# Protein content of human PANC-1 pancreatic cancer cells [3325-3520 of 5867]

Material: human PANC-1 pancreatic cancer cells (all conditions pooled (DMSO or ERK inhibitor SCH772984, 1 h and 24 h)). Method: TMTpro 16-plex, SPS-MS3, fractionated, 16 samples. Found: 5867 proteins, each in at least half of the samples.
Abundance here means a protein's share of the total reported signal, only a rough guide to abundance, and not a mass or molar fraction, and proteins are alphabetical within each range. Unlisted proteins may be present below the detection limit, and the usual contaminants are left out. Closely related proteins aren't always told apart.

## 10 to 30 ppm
AACS, Acetoacetyl-CoA synthetase
AIFM2, Ferroptosis suppressor protein 1
ALG3, Dol-P-Man:Man(5)GlcNAc(2)-PP-Dol alpha-1,3-mannosyltransferase
ALG6, Dolichyl pyrophosphate Man9GlcNAc2 alpha-1,3-glucosyltransferase
ANKRD17, Ankyrin repeat domain-containing protein 17
ANO10, Anoctamin-10
APOBEC3B, DNA dC->dU-editing enzyme APOBEC-3B
ARHGEF28, Rho guanine nucleotide exchange factor 28
ARID2, AT-rich interactive domain-containing protein 2
ARMC10, Armadillo repeat-containing protein 10
ASRGL1, Isoaspartyl peptidase/L-asparaginase
ATG9A, Autophagy-related protein 9A
ATP5F1D, ATP synthase F(1) complex subunit delta, mitochondrial
ATP6AP2, Renin receptor
ATP6V1D, V-type proton ATPase subunit D
BOD1, Biorientation of chromosomes in cell division protein 1
BRAT1, Integrator complex assembly factor BRAT1
C11orf98, Uncharacterized protein C11orf98
C1orf174, UPF0688 protein C1orf174
C5orf22, UPF0489 protein C5orf22
C6orf47, Uncharacterized protein C6orf47
CASKIN2, Caskin-2
CASP8, Caspase-8
CCDC186, Coiled-coil domain-containing protein 186
CDK5, Cyclin-dependent kinase 5
CEND1, Cell cycle exit and neuronal differentiation protein 1
CETN2, Centrin-2
CHAF1A, Chromatin assembly factor 1 subunit A
CHP1, Calcineurin B homologous protein 1
CLCC1, Chloride channel CLIC-like protein 1
CLNS1A, Methylosome subunit pICln
COG8, Conserved oligomeric Golgi complex subunit 8
COPRS, Coordinator of PRMT5 and differentiation stimulator
CORO7, Coronin-7
CRYZL1, Quinone oxidoreductase-like protein 1
CUL7, Cullin-7
CXADR, Coxsackievirus and adenovirus receptor
DDX52, Probable ATP-dependent RNA helicase DDX52
DENND10/DENND10P1, DENN domain-containing protein 10
DHX8, ATP-dependent RNA helicase DHX8
DMAP1, DNA methyltransferase 1-associated protein 1
DNAJC21, DnaJ homolog subfamily C member 21
DOP1B, Protein DOP1B
DPCD, Protein DPCD
DPP7, Dipeptidyl peptidase 2
DYNC2H1, Cytoplasmic dynein 2 heavy chain 1
DYNLT3, Dynein light chain Tctex-type 3
DYSF, Dysferlin
EDRF1, Erythroid differentiation-related factor 1
EHHADH, Peroxisomal bifunctional enzyme
EML3, Echinoderm microtubule-associated protein-like 3
ERCC3, General transcription and DNA repair factor IIH helicase/translocase subunit XPB
ERCC4, DNA repair endonuclease XPF
ERGIC3, Endoplasmic reticulum-Golgi intermediate compartment protein 3
ETS1, Protein C-ets-1
FADD, FAS-associated death domain protein
FADS1, Acyl-CoA (8-3)-desaturase
FBXO22, F-box only protein 22
FTL, Ferritin light chain
FUT11, GDP-fucose protein O-fucosyltransferase 4
GAA, Lysosomal alpha-glucosidase
GADD45GIP1, Large ribosomal subunit protein mL64
GLMN, Glomulin
GLRX5, Glutaredoxin-related protein 5, mitochondrial
GMDS, GDP-mannose 4,6 dehydratase
GMIP, GEM-interacting protein
GNA12, Guanine nucleotide-binding protein subunit alpha-12
GON7, EKC/KEOPS complex subunit GON7
GSK3A, Glycogen synthase kinase-3 alpha
GTF2E1, General transcription factor IIE subunit 1
GULP1, PTB domain-containing engulfment adapter protein 1
HELB, DNA helicase B
HJURP, Holliday junction recognition protein
HMGCR, 3-hydroxy-3-methylglutaryl-coenzyme A reductase
HPS6, BLOC-2 complex member HPS6
IMPACT, Protein IMPACT
INPP5F, Phosphatidylinositide phosphatase SAC2
JAGN1, Protein jagunal homolog 1
KTI12, Protein KTI12 homolog
LAGE3, EKC/KEOPS complex subunit LAGE3
LEO1, RNA polymerase-associated protein LEO1
LPCAT3, Lysophospholipid acyltransferase 5
LSM7, U6 snRNA-associated Sm-like protein LSm7
MAP2K4, Dual specificity mitogen-activated protein kinase kinase 4
MAP7D2, MAP7 domain-containing protein 2
MBP, Myelin basic protein
MED16, Mediator of RNA polymerase II transcription subunit 16
MED24, Mediator of RNA polymerase II transcription subunit 24
MFAP1, Microfibrillar-associated protein 1
Mgu, Uroporphyrinogen-III synthase
MRPL16, Large ribosomal subunit protein uL16m
MRPL17, Large ribosomal subunit protein bL17m
MRPL30, Large ribosomal subunit protein uL30m
MRPL48, Large ribosomal subunit protein mL48
MRPS11, Small ribosomal subunit protein uS11m
MRPS12, Small ribosomal subunit protein uS12m
MRPS18A, Large ribosomal subunit protein mL66
MRRF, Ribosome-recycling factor, mitochondrial
MSRB3, Methionine-R-sulfoxide reductase B3
MT-ND1, NADH-ubiquinone oxidoreductase chain 1
MT1F, Metallothionein-1F
MTA1, Metastasis-associated protein MTA1
MTERF3, Transcription termination factor 3, mitochondrial
MTRR, Methionine synthase reductase
NDUFA12, NADH dehydrogenase [ubiquinone] 1 alpha subcomplex subunit 12
NDUFA2, NADH dehydrogenase [ubiquinone] 1 alpha subcomplex subunit 2
NDUFB9, NADH dehydrogenase [ubiquinone] 1 beta subcomplex subunit 9
NEPRO, Nucleolus and neural progenitor protein
NFKBIB, NF-kappa-B inhibitor beta
NFYC, Nuclear transcription factor Y subunit gamma
NMNAT1, Nicotinamide/nicotinic acid mononucleotide adenylyltransferase 1
NOS1AP, Carboxyl-terminal PDZ ligand of neuronal nitric oxide synthase protein
NPEPL1, Probable aminopeptidase NPEPL1
NRP1, Neuropilin-1
NUDT16L1, Tudor-interacting repair regulator protein
ORMDL3, ORM1-like protein 3
OSTF1, Osteoclast-stimulating factor 1
OSTM1, Osteopetrosis-associated transmembrane protein 1
PATJ, InaD-like protein
PAXX, Protein PAXX
PDSS2, All trans-polyprenyl-diphosphate synthase PDSS2
PHKA1, Phosphorylase b kinase regulatory subunit alpha, skeletal muscle isoform
PHLDA2, Pleckstrin homology-like domain family A member 2
PI4KB, Phosphatidylinositol 4-kinase beta
PMF1, Polyamine-modulated factor 1
POLR2L, DNA-directed RNA polymerases I, II, and III subunit RPABC5
POLR3A, DNA-directed RNA polymerase III subunit RPC1
PQBP1, Polyglutamine-binding protein 1
PRCP, Lysosomal Pro-X carboxypeptidase
QRSL1, Glutamyl-tRNA(Gln) amidotransferase subunit A, mitochondrial
QTRT2, Queuine tRNA-ribosyltransferase accessory subunit 2
RAB13, Ras-related protein Rab-13
RAB35, Ras-related protein Rab-35
RABGEF1, Rab5 GDP/GTP exchange factor
RABGGTB, Geranylgeranyl transferase type-2 subunit beta
RABL3, Rab-like protein 3
RABL6, Rab-like protein 6
RAP2B, Ras-related protein Rap-2b
RAPGEF6, Rap guanine nucleotide exchange factor 6
RBBP9, Serine hydrolase RBBP9
RFC1, Replication factor C subunit 1
RHBDD2, Rhomboid domain-containing protein 2
RHOT1, Mitochondrial Rho GTPase 1
RIDA, 2-iminobutanoate/2-iminopropanoate deaminase
RING1, E3 ubiquitin-protein ligase RING1
RNF14, E3 ubiquitin-protein ligase RNF14
RPIA, Ribose-5-phosphate isomerase
RPUSD3, Mitochondrial mRNA pseudouridine synthase RPUSD3
RRP9, U3 small nucleolar RNA-interacting protein 2
RTKN, Rhotekin
SCAF1, Splicing factor, arginine/serine-rich 19
SEC14L1, SEC14-like protein 1
SENP3, Sentrin-specific protease 3
SFXN3, Sideroflexin-3
SFXN4, Sideroflexin-4
SGSH, N-sulphoglucosamine sulphohydrolase
SMG7, Nonsense-mediated mRNA decay factor SMG7
SNAPIN, SNARE-associated protein Snapin
SNRNP27, U4/U6.U5 small nuclear ribonucleoprotein 27 kDa protein
SNX4, Sorting nexin-4
SUZ12, Polycomb protein SUZ12
TAF6, Transcription initiation factor TFIID subunit 6
TBCC, Tubulin-specific chaperone C
TBCK, TBC domain-containing protein kinase-like protein
TCEANC2, Transcription elongation factor A N-terminal and central domain-containing protein 2
TERF2IP, Telomeric repeat-binding factor 2-interacting protein 1
THOC7, THO complex subunit 7
TIMM17B, Mitochondrial import inner membrane translocase subunit Tim17-B
TMED7, Transmembrane emp24 domain-containing protein 7
TOPBP1, DNA topoisomerase 2-binding protein 1
TRA2A, Transformer-2 protein homolog alpha
TRAPPC11, Trafficking protein particle complex subunit 11
TRIM24, Transcription intermediary factor 1-alpha
TRIM32, E3 ubiquitin-protein ligase TRIM32
TRIOBP, TRIO and F-actin-binding protein
TSPAN15, Tetraspanin-15
TXNRD2, Thioredoxin reductase 2, mitochondrial
UBE2J1, Ubiquitin-conjugating enzyme E2 J1
UBE2V2, Ubiquitin-conjugating enzyme E2 variant 2
UBL7, Ubiquitin-like protein 7
UBQLN2, Ubiquilin-2
UFSP2, Ufm1-specific protease 2
USE1, Vesicle transport protein USE1
USP36, Ubiquitin carboxyl-terminal hydrolase 36
UTP11, Probable U3 small nucleolar RNA-associated protein 11
VAMP7, Vesicle-associated membrane protein 7
VIPAS39, Spermatogenesis-defective protein 39 homolog
VMA12, Vacuolar ATPase assembly protein VMA12
VPS45, Vacuolar protein sorting-associated protein 45
WAC, WW domain-containing adapter protein with coiled-coil
WDR18, WD repeat-containing protein 18
XPO6, Exportin-6
ZMYM1, Zinc finger MYM-type protein 1
ZNF787, Zinc finger protein 787
ZNF800, Zinc finger protein 800
ZWINT, Outer kinetochore KNL1 complex subunit ZWINT